Sus scrofa CHID1, Chitinase domain containing 1

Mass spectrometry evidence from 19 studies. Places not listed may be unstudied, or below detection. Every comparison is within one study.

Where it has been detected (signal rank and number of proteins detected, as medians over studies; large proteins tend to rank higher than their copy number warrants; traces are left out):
- breast [#510 of 2200 (1 study)]
- ileum [#760 of 3300 (1 study)]
- duodenum [#870 of 3500 (1 study)]
- liver [#1200 of 5600 (1 study)]
- pancreas [#1300 of 6500 (2 studies, 830 to 1900)]
- anterior pituitary cells [#1400 of 6400 (1 study)]
- distal colon [#1000 of 3200 (1 study)]
- pancreatic ductal organoids [#1700 of 8300 (1 study)]
- stomach pylorus [#1100 of 3000 (1 study)]
- kidney [#1300 of 3300 (1 study)]
- jejunum [#1300 of 3500 (1 study)]
- endometrium [#1700 of 5100 (1 study)]
- proximal colon [#1400 of 3500 (1 study)]
- lung [#2200 of 6100 (1 study)]
- lung [#1900 of 4600 (1 study)]
- right ventricle [#2100 of 5000 (1 study)]
- granulosa cells [#1800 of 3700 (2 studies, 1500 to 2200)]
- longissimus dorsi muscle [#2200 of 5100 (1 study)]
- left ventricle [#2400 of 5000 (1 study)]
- cecum [#2000 of 3500 (1 study)]
- left atrium [#2600 of 5200 (1 study)]
- skeletal muscle [#2000 of 3000 (1 study)]
- lung lower lobe [#2100 of 3200 (1 study)]
- right atrium [#2700 of 5200 (1 study)]
- cerebral cortex [#2800 of 4600 (1 study)]
- caudate nucleus [#3000 of 5100 (1 study)]

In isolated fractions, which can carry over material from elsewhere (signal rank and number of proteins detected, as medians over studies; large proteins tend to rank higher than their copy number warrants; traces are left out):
- milk, extracellular vesicles [#75 of 280 (1 study)]